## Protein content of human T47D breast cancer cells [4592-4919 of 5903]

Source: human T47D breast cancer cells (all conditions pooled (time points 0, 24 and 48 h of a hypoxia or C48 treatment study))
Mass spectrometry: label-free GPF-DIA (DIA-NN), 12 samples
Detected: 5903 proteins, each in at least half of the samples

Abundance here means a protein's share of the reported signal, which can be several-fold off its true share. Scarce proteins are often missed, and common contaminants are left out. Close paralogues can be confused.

| gene | protein id | description | amount (ppm) | found in |
| --- | --- | --- | --- | --- |
| SDR16C5 | Q8N3Y7 | Epidermal retinol dehydrogenase 2 | 15 | 12/12 |
| PANK3 | Q9H999 | Pantothenate kinase 3 | 15 | 12/12 |
| WDR6 | Q9NNW5 | tRNA (34-2'-O)-methyltransferase regulator WDR6 | 15 | 12/12 |
| ZNG1A | Q9BRT8 | Zinc-regulated GTPase metalloprotein activator 1A | 15 | 12/12 |
| ZFAND6 | Q6FIF0 | AN1-type zinc finger protein 6 | 15 | 10/12 |
| INPP5K | Q9BT40 | Inositol polyphosphate 5-phosphatase K | 15 | 12/12 |
| ARHGEF18 | Q6ZSZ5 | Rho guanine nucleotide exchange factor 18 | 15 | 12/12 |
| MTR | Q99707 | Methionine synthase | 15 | 12/12 |
| CRY1/CRY2 | Q16526 | Cryptochrome-1 | 15 | 8/12 |
| PTPN14 | Q15678 | Tyrosine-protein phosphatase non-receptor type 14 | 15 | 11/12 |
| ZFP36L1 | Q07352 | mRNA decay activator protein ZFP36L1 | 15 | 11/12 |
| CLASP1 | Q7Z460 | CLIP-associating protein 1 | 15 | 12/12 |
| PYGO2 | Q9BRQ0 | Pygopus homolog 2 | 15 | 12/12 |
| AIDA | Q96BJ3 | Axin interactor, dorsalization-associated protein | 15 | 12/12 |
| CLIC6 | Q96NY7 | Chloride intracellular channel protein 6 | 15 | 12/12 |
| USP16 | Q9Y5T5 | Ubiquitin carboxyl-terminal hydrolase 16 | 15 | 12/12 |
| CNOT6 | Q9ULM6 | CCR4-NOT transcription complex subunit 6 | 15 | 12/12 |
| PUM2 | Q8TB72 | Pumilio homolog 2 | 15 | 12/12 |
| HECTD4 | Q9Y4D8 | Probable E3 ubiquitin-protein ligase HECTD4 | 15 | 12/12 |
| MED6 | O75586 | Mediator of RNA polymerase II transcription subunit 6 | 15 | 11/12 |
| MSL1 | Q68DK7 | Male-specific lethal 1 homolog | 15 | 12/12 |
| NKAP | Q8N5F7 | NF-kappa-B-activating protein | 15 | 12/12 |
| TRAPPC12 | Q8WVT3 | Trafficking protein particle complex subunit 12 | 15 | 12/12 |
| THOC5 | Q13769 | THO complex subunit 5 | 15 | 12/12 |
| ATG5 | Q9H1Y0 | Autophagy protein 5 | 15 | 12/12 |
| ECD | O95905 | Protein ecdysoneless homolog | 15 | 12/12 |
| ARHGAP18 | Q8N392 | Rho GTPase-activating protein 18 | 15 | 12/12 |
| ABLIM1 | O14639 | Actin-binding LIM protein 1 | 15 | 12/12 |
| BET1 | O15155 | BET1 homolog | 15 | 12/12 |
| INTS2 | Q9H0H0 | Integrator complex subunit 2 | 15 | 12/12 |
| PHKG2 | P15735 | Phosphorylase b kinase gamma catalytic chain, liver/testis isoform | 15 | 12/12 |
| TPRG1L | Q5T0D9 | Tumor protein p63-regulated gene 1-like protein | 15 | 12/12 |
| FLVCR1 | Q9Y5Y0 | Choline/ethanolamine transporter FLVCR1 | 15 | 12/12 |
| NOPCHAP1 | Q8N5I9 | NOP protein chaperone 1 | 15 | 12/12 |
| LRRC1 | Q9BTT6 | Leucine-rich repeat-containing protein 1 | 15 | 12/12 |
| CCNT1 | O60563 | Cyclin-T1 | 15 | 12/12 |
| HDAC3 | O15379 | Histone deacetylase 3 | 15 | 11/12 |
| ATE1 | O95260 | Arginyl-tRNA--protein transferase 1 | 15 | 12/12 |
| CDK5RAP2 | Q96SN8 | CDK5 regulatory subunit-associated protein 2 | 15 | 12/12 |
| POM121 | Q96HA1 | Nuclear envelope pore membrane protein POM 121 | 15 | 12/12 |
| RSRC1 | Q96IZ7 | Serine/Arginine-related protein 53 | 15 | 12/12 |
| PTRH1 | Q86Y79 | Peptidyl-tRNA hydrolase | 15 | 12/12 |
| CTDP1 | Q9Y5B0 | RNA polymerase II subunit A C-terminal domain phosphatase | 15 | 12/12 |
| ZNF148 | Q9UQR1 | Zinc finger protein 148 | 15 | 12/12 |
| SCAF1 | Q9H7N4 | Splicing factor, arginine/serine-rich 19 | 15 | 12/12 |
| LIMK2 | P53671 | LIM domain kinase 2 | 15 | 12/12 |
| FAM177A1 | Q8N128 | Protein FAM177A1 | 15 | 11/12 |
| COMMD6 | Q7Z4G1 | COMM domain-containing protein 6 | 15 | 12/12 |
| SQLE | Q14534 | Squalene monooxygenase | 15 | 12/12 |
| MTHFR | P42898 | Methylenetetrahydrofolate reductase (NADPH) | 15 | 12/12 |
| ZNF217 | O75362 | Zinc finger protein 217 | 15 | 12/12 |
| RABEP2 | Q9H5N1 | Rab GTPase-binding effector protein 2 | 15 | 12/12 |
| LONP2 | Q86WA8 | Lon protease homolog 2, peroxisomal | 15 | 12/12 |
| TXN2 | Q99757 | Thioredoxin, mitochondrial | 15 | 12/12 |
| VTI1A | Q96AJ9 | Vesicle transport through interaction with t-SNAREs homolog 1A | 15 | 12/12 |
| ZZEF1 | O43149 | Zinc finger ZZ-type and EF-hand domain-containing protein 1 | 15 | 12/12 |
| DNLZ | Q5SXM8 | DNL-type zinc finger protein | 15 | 11/12 |
| IGSF8 | Q969P0 | Immunoglobulin superfamily member 8 | 15 | 11/12 |
| ICMT | O60725 | Protein-S-isoprenylcysteine O-methyltransferase | 15 | 12/12 |
| ZMYND11 | Q15326 | Zinc finger MYND domain-containing protein 11 | 15 | 12/12 |
| USP48 | Q86UV5 | Ubiquitin carboxyl-terminal hydrolase 48 | 15 | 12/12 |
| RNF121 | Q9H920 | E3 ubiquitin ligase RNF121 | 15 | 12/12 |
| CHML | P26374 | Rab proteins geranylgeranyltransferase component A 2 | 15 | 12/12 |
| IGSF3 | O75054 | Immunoglobulin superfamily member 3 | 15 | 12/12 |
| ATL2 | Q8NHH9 | Atlastin-2 | 15 | 12/12 |
| MAPKAPK3 | Q16644 | MAP kinase-activated protein kinase 3 | 15 | 12/12 |
| VANGL1 | Q8TAA9 | Vang-like protein 1 | 15 | 12/12 |
| RBM33 | Q96EV2 | RNA-binding protein 33 | 15 | 12/12 |
| CIT | O14578 | Citron Rho-interacting kinase | 15 | 12/12 |
| GXYLT1 | Q4G148 | Glucoside xylosyltransferase 1 | 15 | 10/12 |
| PPFIBP1 | Q86W92 | Liprin-beta-1 | 15 | 12/12 |
| KIAA0319L | Q8IZA0 | Dyslexia-associated protein KIAA0319-like protein | 15 | 12/12 |
| UBE2J1 | Q9Y385 | Ubiquitin-conjugating enzyme E2 J1 | 15 | 12/12 |
| TECPR1 | Q7Z6L1 | Tectonin beta-propeller repeat-containing protein 1 | 15 | 10/12 |
| GTF2B | Q00403 | Transcription initiation factor IIB | 15 | 12/12 |
| TAOK3 | Q9H2K8 | Serine/threonine-protein kinase TAO3 | 15 | 12/12 |
| CGNL1 | Q0VF96 | Cingulin-like protein 1 | 15 | 8/12 |
| RPUSD2 | Q8IZ73 | Pseudouridylate synthase RPUSD2 | 14 | 12/12 |
| SAMD4A | Q9UPU9 | Protein Smaug homolog 1 | 14 | 12/12 |
| FBXO2 | Q9UK22 | F-box only protein 2 | 14 | 10/12 |
| TAB2 | Q9NYJ8 | TGF-beta-activated kinase 1 and MAP3K7-binding protein 2 | 14 | 12/12 |
| PEX10 | O60683 | Peroxisome biogenesis factor 10 | 14 | 12/12 |
| UBAC1 | Q9BSL1 | Ubiquitin-associated domain-containing protein 1 | 14 | 12/12 |
| MECR | Q9BV79 | Enoyl-[acyl-carrier-protein] reductase, mitochondrial | 14 | 7/12 |
| MRTFB | Q9ULH7 | Myocardin-related transcription factor B | 14 | 12/12 |
| DCAF11 | Q8TEB1 | DDB1- and CUL4-associated factor 11 | 14 | 12/12 |
| GIT2 | Q14161 | ARF GTPase-activating protein GIT2 | 14 | 12/12 |
| RTN4IP1 | Q8WWV3 | NAD(P)H oxidoreductase RTN4IP1, mitochondrial | 14 | 12/12 |
| EPHB4 | P54760 | Ephrin type-B receptor 4 | 14 | 10/12 |
| GPATCH8 | Q9UKJ3 | G patch domain-containing protein 8 | 14 | 12/12 |
| SIPA1L3 | O60292 | Signal-induced proliferation-associated 1-like protein 3 | 14 | 12/12 |
| ALDH3B1 | P43353 | Aldehyde dehydrogenase family 3 member B1 | 14 | 12/12 |
| POMGNT2 | Q8NAT1 | Protein O-linked-mannose beta-1,4-N-acetylglucosaminyltransferase 2 | 14 | 12/12 |
| DDHD1 | Q8NEL9 | Phospholipase DDHD1 | 14 | 7/12 |
| ZNF281 | Q9Y2X9 | Zinc finger protein 281 | 14 | 12/12 |
| TYW1 | Q9NV66 | S-adenosyl-L-methionine-dependent tRNA 4-demethylwyosine synthase TYW1 | 14 | 12/12 |
| ZER1 | Q7Z7L7 | Protein zer-1 homolog | 14 | 12/12 |
| EP400 | Q96L91 | E1A-binding protein p400 | 14 | 12/12 |
| SETDB1 | Q15047 | Histone-lysine N-methyltransferase SETDB1 | 14 | 12/12 |
| RBSN | Q9H1K0 | Rabenosyn-5 | 14 | 12/12 |
| TRAPPC9 | Q96Q05 | Trafficking protein particle complex subunit 9 | 14 | 12/12 |
| ANKLE2 | Q86XL3 | Ankyrin repeat and LEM domain-containing protein 2 | 14 | 12/12 |
| ATF7IP | Q6VMQ6 | Activating transcription factor 7-interacting protein 1 | 14 | 12/12 |
| GRB10 | Q13322 | Growth factor receptor-bound protein 10 | 14 | 12/12 |
| RBFOX2 | O43251 | RNA binding protein fox-1 homolog 2 | 14 | 12/12 |
| MAGEF1 | Q9HAY2 | Melanoma-associated antigen F1 | 14 | 9/12 |
| IGF1R | P08069 | Insulin-like growth factor 1 receptor | 14 | 12/12 |
| SIAE | Q9HAT2 | Sialate O-acetylesterase | 14 | 12/12 |
| ZFYVE16 | Q7Z3T8 | Zinc finger FYVE domain-containing protein 16 | 14 | 12/12 |
| ATRX | P46100 | Transcriptional regulator ATRX | 14 | 12/12 |
| SEC14L1 | Q92503 | SEC14-like protein 1 | 14 | 12/12 |
| VPS72 | Q15906 | Vacuolar protein sorting-associated protein 72 homolog | 14 | 12/12 |
| F8A1 | P23610 | 40-kDa huntingtin-associated protein | 14 | 12/12 |
| SIRT1 | Q96EB6 | NAD-dependent protein deacetylase sirtuin-1 | 14 | 12/12 |
| TRAF6 | Q9Y4K3 | TNF receptor-associated factor 6 | 14 | 12/12 |
| CCDC59 | Q9P031 | Thyroid transcription factor 1-associated protein 26 | 14 | 12/12 |
| RECQL4 | O94761 | ATP-dependent DNA helicase Q4 | 14 | 11/12 |
| DDR1 | Q08345 | Epithelial discoidin domain-containing receptor 1 | 14 | 12/12 |
| DDX49 | Q9Y6V7 | Probable ATP-dependent RNA helicase DDX49 | 14 | 12/12 |
| MIDEAS | Q6PJG2 | Mitotic deacetylase-associated SANT domain protein | 14 | 12/12 |
| DEPTOR | Q8TB45 | DEP domain-containing mTOR-interacting protein | 14 | 12/12 |
| SOD3 | P08294 | Extracellular superoxide dismutase [Cu-Zn] | 14 | 11/12 |
| NBEAL1 | Q6ZS30 | Neurobeachin-like protein 1 | 14 | 11/12 |
| SLC25A17 | O43808 | Peroxisomal membrane protein PMP34 | 14 | 12/12 |
| B4GALT7 | Q9UBV7 | Beta-1,4-galactosyltransferase 7 | 14 | 12/12 |
| HSD17B1 | P14061 | 17-beta-hydroxysteroid dehydrogenase type 1 | 14 | 10/12 |
| TMEM259 | Q4ZIN3 | Membralin | 14 | 12/12 |
| ANAPC5 | Q9UJX4 | Anaphase-promoting complex subunit 5 | 14 | 11/12 |
| PARP12 | Q9H0J9 | Protein mono-ADP-ribosyltransferase PARP12 | 14 | 12/12 |
| MBD1 | Q9UIS9 | Methyl-CpG-binding domain protein 1 | 14 | 12/12 |
| QRSL1 | Q9H0R6 | Glutamyl-tRNA(Gln) amidotransferase subunit A, mitochondrial | 14 | 12/12 |
| MICOS13 | Q5XKP0 | MICOS complex subunit MIC13 | 14 | 12/12 |
| ZDHHC13 | Q8IUH4 | Palmitoyltransferase ZDHHC13 | 14 | 12/12 |
| PBX1 | P40424 | Pre-B-cell leukemia transcription factor 1 | 14 | 12/12 |
| CEP43 | O95684 | Centrosomal protein 43 | 14 | 12/12 |
| TDP2 | O95551 | Tyrosyl-DNA phosphodiesterase 2 | 14 | 12/12 |
| CUX1 | Q13948 | Protein CASP | 14 | 12/12 |
| BSPRY | Q5W0U4 | B box and SPRY domain-containing protein | 14 | 12/12 |
| CCNH | P51946 | Cyclin-H | 14 | 11/12 |
| PLCD3 | Q8N3E9 | 1-phosphatidylinositol 4,5-bisphosphate phosphodiesterase delta-3 | 14 | 12/12 |
| TTC27 | Q6P3X3 | Tetratricopeptide repeat protein 27 | 14 | 12/12 |
| ORC3 | Q9UBD5 | Origin recognition complex subunit 3 | 14 | 12/12 |
| P4HTM | Q9NXG6 | Transmembrane prolyl 4-hydroxylase | 14 | 12/12 |
| TMEM120A | Q9BXJ8 | Transmembrane protein 120A | 14 | 12/12 |
| PIP4K2A | P48426 | Phosphatidylinositol 5-phosphate 4-kinase type-2 alpha | 14 | 12/12 |
| PIGQ | Q9BRB3 | Phosphatidylinositol N-acetylglucosaminyltransferase subunit Q | 14 | 12/12 |
| TBC1D30 | Q9Y2I9 | TBC1 domain family member 30 | 14 | 12/12 |
| PIGO | Q8TEQ8 | GPI ethanolamine phosphate transferase 3, catalytic subunit | 14 | 12/12 |
| ZC3H13 | Q5T200 | Zinc finger CCCH domain-containing protein 13 | 14 | 11/12 |
| ENTPD6 | O75354 | Ectonucleoside triphosphate diphosphohydrolase 6 | 14 | 12/12 |
| MCEE | Q96PE7 | Methylmalonyl-CoA epimerase, mitochondrial | 14 | 12/12 |
| PSMG4 | Q5JS54 | Proteasome assembly chaperone 4 | 14 | 12/12 |
| ORAI1 | Q96D31 | Calcium release-activated calcium channel protein 1 | 14 | 12/12 |
| ZNF687 | Q8N1G0 | Zinc finger protein 687 | 14 | 12/12 |
| LTV1 | Q96GA3 | Protein LTV1 homolog | 14 | 12/12 |
| POLR3B | Q9NW08 | DNA-directed RNA polymerase III subunit RPC2 | 14 | 12/12 |
| RAB23 | Q9ULC3 | Ras-related protein Rab-23 | 14 | 12/12 |
| AHR | P35869 | Aryl hydrocarbon receptor | 14 | 12/12 |
| TVP23B | Q9NYZ1 | Golgi apparatus membrane protein TVP23 homolog B | 14 | 10/12 |
| BLTP2 | Q14667 | Bridge-like lipid transfer protein family member 2 | 14 | 12/12 |
| ROBO1 | Q9Y6N7 | Roundabout homolog 1 | 14 | 12/12 |
| PTK6 | Q13882 | Protein-tyrosine kinase 6 | 14 | 12/12 |
| NR2C2 | P49116 | Nuclear receptor subfamily 2 group C member 2 | 14 | 12/12 |
| DVL2 | O14641 | Segment polarity protein dishevelled homolog DVL-2 | 14 | 12/12 |
| PRRC2B | Q5JSZ5 | Protein PRRC2B | 14 | 12/12 |
| FBXW11 | Q9UKB1 | F-box/WD repeat-containing protein 11 | 14 | 10/12 |
| CEP97 | Q8IW35 | Centrosomal protein of 97 kDa | 14 | 12/12 |
| FADS1 | O60427 | Acyl-CoA (8-3)-desaturase | 14 | 7/12 |
| EPB41 | P11171 | Protein 4.1 | 13 | 12/12 |
| ST3GAL4 | Q11206 | CMP-N-acetylneuraminate-beta-galactosamide-alpha-2,3-sialyltransferase 4 | 13 | 11/12 |
| ARV1 | Q9H2C2 | Protein ARV1 | 13 | 11/12 |
| GATC | O43716 | Glutamyl-tRNA(Gln) amidotransferase subunit C, mitochondrial | 13 | 12/12 |
| GLTP | Q9NZD2 | Glycolipid transfer protein | 13 | 12/12 |
| MAGI1 | Q96QZ7 | Membrane-associated guanylate kinase, WW and PDZ domain-containing protein 1 | 13 | 12/12 |
| MIS12 | Q9H081 | Protein MIS12 homolog | 13 | 12/12 |
| PPM1F | P49593 | Protein phosphatase 1F | 13 | 12/12 |
| LENG9 | Q96B70 | Leukocyte receptor cluster member 9 | 13 | 10/12 |
| FHIP2A | Q5W0V3 | FHF complex subunit HOOK interacting protein 2A | 13 | 12/12 |
| DHX37 | Q8IY37 | Probable ATP-dependent RNA helicase DHX37 | 13 | 12/12 |
| CXXC1 | Q9P0U4 | CXXC-type zinc finger protein 1 | 13 | 12/12 |
| LCMT2 | O60294 | tRNA wybutosine-synthesizing protein 4 | 13 | 12/12 |
| SLC27A1 | Q6PCB7 | Long-chain fatty acid transport protein 1 | 13 | 11/12 |
| DNAJC5 | Q9H3Z4 | DnaJ homolog subfamily C member 5 | 13 | 12/12 |
| ZC3H7B | Q9UGR2 | Zinc finger CCCH domain-containing protein 7B | 13 | 12/12 |
| CTF1 | Q16619 | Cardiotrophin-1 | 13 | 10/12 |
| ABT1 | Q9ULW3 | Activator of basal transcription 1 | 13 | 11/12 |
| AMZ1 | Q400G9 | Archaemetzincin-1 | 13 | 11/12 |
| INTS14 | Q96SY0 | Integrator complex subunit 14 | 13 | 12/12 |
| CASC3 | O15234 | Protein CASC3 | 13 | 12/12 |
| DHX35 | Q9H5Z1 | Probable ATP-dependent RNA helicase DHX35 | 13 | 12/12 |
| ABCB10 | Q9NRK6 | ATP-binding cassette sub-family B member 10, mitochondrial | 13 | 12/12 |
| TRIM24 | O15164 | Transcription intermediary factor 1-alpha | 13 | 12/12 |
| RABL2B | Q9UNT1 | Rab-like protein 2B | 13 | 12/12 |
| CDK16 | Q00536 | Cyclin-dependent kinase 16 | 13 | 12/12 |
| WDR53 | Q7Z5U6 | WD repeat-containing protein 53 | 13 | 10/12 |
| VPS13A | Q96RL7 | Intermembrane lipid transfer protein VPS13A | 13 | 12/12 |
| SERPINI1 | Q99574 | Neuroserpin | 13 | 10/12 |
| REPS2 | Q8NFH8 | RalBP1-associated Eps domain-containing protein 2 | 13 | 12/12 |
| WDR89 | Q96FK6 | WD repeat-containing protein 89 | 13 | 12/12 |
| TRIM4 | Q9C037 | E3 ubiquitin-protein ligase TRIM4 | 13 | 11/12 |
| THG1L | Q9NWX6 | Probable tRNA(His) guanylyltransferase | 13 | 12/12 |
| GPSM1 | Q86YR5 | G-protein-signaling modulator 1 | 13 | 11/12 |
| ABCD4 | O14678 | Lysosomal cobalamin transporter ABCD4 | 13 | 12/12 |
| CPTP | Q5TA50 | Ceramide-1-phosphate transfer protein | 13 | 11/12 |
| RBM45 | Q8IUH3 | RNA-binding protein 45 | 13 | 12/12 |
| RBMX2 | Q9Y388 | RNA-binding motif protein, X-linked 2 | 13 | 11/12 |
| MAP4K2 | Q12851 | Mitogen-activated protein kinase kinase kinase kinase 2 | 13 | 11/12 |
| SLC6A6 | P31641 | Sodium- and chloride-dependent taurine transporter | 13 | 11/12 |
| RIOK1 | Q9BRS2 | Serine/threonine-protein kinase RIO1 | 13 | 12/12 |
| MARS2 | Q96GW9 | Methionine--tRNA ligase, mitochondrial | 13 | 12/12 |
| ETNK2 | Q9NVF9 | Ethanolamine kinase 2 | 13 | 11/12 |
| ZNF592 | Q92610 | Zinc finger protein 592 | 13 | 12/12 |
| CAAP1 | Q9H8G2 | Caspase activity and apoptosis inhibitor 1 | 13 | 12/12 |
| CACUL1 | Q86Y37 | CDK2-associated and cullin domain-containing protein 1 | 13 | 12/12 |
| ABCC11 | Q96J66 | ATP-binding cassette sub-family C member 11 | 13 | 12/12 |
| PIEZO1 | Q92508 | Piezo-type mechanosensitive ion channel component 1 | 13 | 12/12 |
| NIP7 | Q9Y221 | 60S ribosome subunit biogenesis protein NIP7 homolog | 13 | 12/12 |
| MYO9B | Q13459 | Unconventional myosin-IXb | 13 | 12/12 |
| RRN3 | Q9NYV6 | RNA polymerase I-specific transcription initiation factor RRN3 | 13 | 12/12 |
| CDCA8 | Q53HL2 | Borealin | 13 | 12/12 |
| CHD7 | Q9P2D1 | Chromodomain-helicase-DNA-binding protein 7 | 13 | 12/12 |
| TNK1 | Q13470 | Non-receptor tyrosine-protein kinase TNK1 | 13 | 12/12 |
| MAP3K20 | Q9NYL2 | Mitogen-activated protein kinase kinase kinase 20 | 13 | 12/12 |
| RAPGEF6 | Q8TEU7 | Rap guanine nucleotide exchange factor 6 | 13 | 12/12 |
| PDK1 | Q15118 | [Pyruvate dehydrogenase (acetyl-transferring)] kinase isozyme 1, mitochondrial | 13 | 12/12 |
| SPA17 | Q15506 | Sperm surface protein Sp17 | 13 | 10/12 |
| AFF4 | Q9UHB7 | AF4/FMR2 family member 4 | 13 | 12/12 |
| CPSF4 | O95639 | Cleavage and polyadenylation specificity factor subunit 4 | 13 | 12/12 |
| VMA12 | Q8N511 | Vacuolar ATPase assembly protein VMA12 | 13 | 12/12 |
| STX8 | Q9UNK0 | Syntaxin-8 | 13 | 12/12 |
| PNKP | Q96T60 | Bifunctional polynucleotide phosphatase/kinase | 13 | 12/12 |
| MPC1 | Q9Y5U8 | Mitochondrial pyruvate carrier 1 | 13 | 10/12 |
| SPAG1 | Q07617 | Sperm-associated antigen 1 | 13 | 12/12 |
| SMARCA2 | P51531 | SWI/SNF-related matrix-associated actin-dependent regulator of chromatin subfamily A member 2 | 13 | 12/12 |
| PEX26 | Q7Z412 | Peroxisome assembly protein 26 | 13 | 12/12 |
| IRX5 | P78411 | Iroquois-class homeodomain protein IRX-5 | 13 | 12/12 |
| CHTF18 | Q8WVB6 | Chromosome transmission fidelity protein 18 homolog | 13 | 12/12 |
| ARRB2 | P32121 | Beta-arrestin-2 | 13 | 12/12 |
| CRLF3 | Q8IUI8 | Cytokine receptor-like factor 3 | 13 | 12/12 |
| DHX34 | Q14147 | Probable ATP-dependent RNA helicase DHX34 | 13 | 12/12 |
| MIER1 | Q8N108 | Mesoderm induction early response protein 1 | 13 | 10/12 |
| CRELD2 | Q6UXH1 | Protein disulfide isomerase CRELD2 | 13 | 7/12 |
| TRAFD1 | O14545 | TRAF-type zinc finger domain-containing protein 1 | 13 | 12/12 |
| TADA3 | O75528 | Transcriptional adapter 3 | 13 | 12/12 |
| RAPGEFL1 | Q9UHV5 | Rap guanine nucleotide exchange factor-like 1 | 13 | 12/12 |
| ARB2A | Q8WUF8 | Cotranscriptional regulator ARB2A | 13 | 12/12 |
| SELENOF | O60613 | Selenoprotein F | 13 | 12/12 |
| RNASEH2B | Q5TBB1 | Ribonuclease H2 subunit B | 13 | 12/12 |
| CMC1 | Q7Z7K0 | COX assembly mitochondrial protein homolog | 13 | 9/12 |
| RNF5 | Q99942 | E3 ubiquitin-protein ligase RNF5 | 13 | 9/12 |
| SNX15 | Q9NRS6 | Sorting nexin-15 | 13 | 12/12 |
| TNIP1 | Q15025 | TNFAIP3-interacting protein 1 | 13 | 7/12 |
| CBX4 | O00257 | E3 SUMO-protein ligase CBX4 | 13 | 12/12 |
| ALKBH2 | Q6NS38 | DNA oxidative demethylase ALKBH2 | 13 | 12/12 |
| UPF3B | Q9BZI7 | Regulator of nonsense transcripts 3B | 13 | 12/12 |
| THTPA | Q9BU02 | Thiamine-triphosphatase | 13 | 11/12 |
| ALKBH5 | Q6P6C2 | RNA demethylase ALKBH5 | 13 | 12/12 |
| USP4 | Q13107 | Ubiquitin carboxyl-terminal hydrolase 4 | 13 | 12/12 |
| TSC1 | Q92574 | Hamartin | 13 | 12/12 |
| RGL2 | O15211 | Ral guanine nucleotide dissociation stimulator-like 2 | 13 | 12/12 |
| ITPR2 | Q14571 | Inositol 1,4,5-trisphosphate-gated calcium channel ITPR2 | 13 | 12/12 |
| CYFIP2 | Q96F07 | Cytoplasmic FMR1-interacting protein 2 | 13 | 10/12 |
| RARS2 | Q5T160 | Probable arginine--tRNA ligase, mitochondrial | 13 | 12/12 |
| OSBPL10 | Q9BXB5 | Oxysterol-binding protein-related protein 10 | 13 | 12/12 |
| RPUSD3 | Q6P087 | Mitochondrial mRNA pseudouridine synthase RPUSD3 | 13 | 12/12 |
| MIEF1 | L0R8F8 | Mitochondrial ribosome and complex I assembly factor AltMIEF1 | 13 | 9/12 |
| REPS1 | Q96D71 | RalBP1-associated Eps domain-containing protein 1 | 12 | 12/12 |
| CHAF1A | Q13111 | Chromatin assembly factor 1 subunit A | 12 | 12/12 |
| DSCC1 | Q9BVC3 | Sister chromatid cohesion protein DCC1 | 12 | 11/12 |
| HEATR6 | Q6AI08 | HEAT repeat-containing protein 6 | 12 | 12/12 |
| DHPS | P49366 | Deoxyhypusine synthase | 12 | 11/12 |
| TCIRG1 | Q13488 | V-type proton ATPase 116 kDa subunit a 3 | 12 | 12/12 |
| ADAM17 | P78536 | Disintegrin and metalloproteinase domain-containing protein 17 | 12 | 12/12 |
| UBE3B | Q7Z3V4 | Ubiquitin-protein ligase E3B | 12 | 12/12 |
| UHRF2 | Q96PU4 | E3 ubiquitin-protein ligase UHRF2 | 12 | 12/12 |
| CLN5 | O75503 | Bis(monoacylglycero)phosphate synthase CLN5 | 12 | 10/12 |
| ARHGAP32 | A7KAX9 | Rho GTPase-activating protein 32 | 12 | 12/12 |
| DCAF6 | Q58WW2 | DDB1- and CUL4-associated factor 6 | 12 | 12/12 |
| SLC9A1 | P19634 | Sodium/hydrogen exchanger 1 | 12 | 12/12 |
| SLMAP | Q14BN4 | Sarcolemmal membrane-associated protein | 12 | 12/12 |
| NAT1 | P18440 | Arylamine N-acetyltransferase 1 | 12 | 9/12 |
| MEAF6 | Q9HAF1 | Chromatin modification-related protein MEAF6 | 12 | 12/12 |
| SSNA1 | O43805 | Microtubule nucleation factor SSNA1 | 12 | 12/12 |
| SCLY | Q96I15 | Selenocysteine lyase | 12 | 12/12 |
| ENO2 | P09104 | Gamma-enolase | 12 | 10/12 |
| BRD7 | Q9NPI1 | Bromodomain-containing protein 7 | 12 | 12/12 |
| CORO7 | P57737 | Coronin-7 | 12 | 11/12 |
| HGSNAT | Q68CP4 | Heparan-alpha-glucosaminide N-acetyltransferase | 12 | 10/12 |
| AP4B1 | Q9Y6B7 | AP-4 complex subunit beta-1 | 12 | 12/12 |
| ERI1 | Q8IV48 | 3'-5' exoribonuclease 1 | 12 | 12/12 |
| ZNFX1 | Q9P2E3 | NFX1-type zinc finger-containing protein 1 | 12 | 12/12 |
| CPPED1 | Q9BRF8 | Serine/threonine-protein phosphatase CPPED1 | 12 | 12/12 |
| BECN1 | Q14457 | Beclin-1 | 12 | 12/12 |
| HMOX1 | P09601 | Heme oxygenase 1 | 12 | 10/12 |
| PEX3 | P56589 | Peroxisomal biogenesis factor 3 | 12 | 12/12 |
| TSPYL1 | Q9H0U9 | Testis-specific Y-encoded-like protein 1 | 12 | 12/12 |
| UACA | Q9BZF9 | Uveal autoantigen with coiled-coil domains and ankyrin repeats | 12 | 11/12 |
| ZNF346 | Q9UL40 | Zinc finger protein 346 | 12 | 11/12 |
| LMBRD2 | Q68DH5 | G-protein coupled receptor-associated protein LMBRD2 | 12 | 12/12 |
| FCF1 | Q9Y324 | rRNA-processing protein FCF1 homolog | 12 | 11/12 |
| NOTCH2 | Q04721 | Neurogenic locus notch homolog protein 2 | 12 | 12/12 |
| SERINC1 | Q9NRX5 | Serine incorporator 1 | 12 | 12/12 |
| KDM1B | Q8NB78 | Lysine-specific histone demethylase 2 | 12 | 12/12 |
| TMEM209 | Q96SK2 | Transmembrane protein 209 | 12 | 12/12 |
| UBR2 | Q8IWV8 | E3 ubiquitin-protein ligase UBR2 | 12 | 12/12 |
| CASKIN2 | Q8WXE0 | Caskin-2 | 12 | 12/12 |
| MFSD1 | Q9H3U5 | Lysosomal dipeptide transporter MFSD1 | 12 | 12/12 |
| GAB1 | Q13480 | GRB2-associated-binding protein 1 | 12 | 11/12 |
| L3MBTL3 | Q96JM7 | Lethal(3)malignant brain tumor-like protein 3 | 12 | 12/12 |
| PHACTR4 | Q8IZ21 | Phosphatase and actin regulator 4 | 12 | 12/12 |
| ZBTB21 | Q9ULJ3 | Zinc finger and BTB domain-containing protein 21 | 12 | 12/12 |
| MRPL32 | Q9BYC8 | Large ribosomal subunit protein bL32m | 12 | 12/12 |
| TP53BP2 | Q13625 | Apoptosis-stimulating of p53 protein 2 | 12 | 12/12 |
| MCFD2 | Q8NI22 | Multiple coagulation factor deficiency protein 2 | 12 | 10/12 |
| C1orf43 | Q9BWL3 | Protein C1orf43 | 12 | 12/12 |
| TRMT11 | Q7Z4G4 | tRNA (guanine(10)-N(2))-methyltransferase TRMT11 | 12 | 12/12 |
| UNC119 | Q13432 | Protein unc-119 homolog A | 12 | 12/12 |
| SMIM12 | Q96EX1 | Small integral membrane protein 12 | 12 | 12/12 |
| SMG7 | Q92540 | Nonsense-mediated mRNA decay factor SMG7 | 12 | 12/12 |
| IAH1 | Q2TAA2 | Isoamyl acetate-hydrolyzing esterase 1 homolog | 12 | 12/12 |
| TUFT1 | Q9NNX1 | Tuftelin | 12 | 12/12 |
| SLC33A1 | O00400 | Acetyl-coenzyme A transporter 1 | 12 | 12/12 |
| SLC7A1 | P30825 | High affinity cationic amino acid transporter 1 | 12 | 12/12 |
| FNDC3B | Q53EP0 | Fibronectin type III domain-containing protein 3B | 12 | 11/12 |
| SLC30A6 | Q6NXT4 | Zinc transporter 6 | 12 | 12/12 |
| SNIP1 | Q8TAD8 | Smad nuclear-interacting protein 1 | 12 | 12/12 |
| MICU2 | Q8IYU8 | Calcium uptake protein 2, mitochondrial | 12 | 12/12 |
| DMAP1 | Q9NPF5 | DNA methyltransferase 1-associated protein 1 | 12 | 11/12 |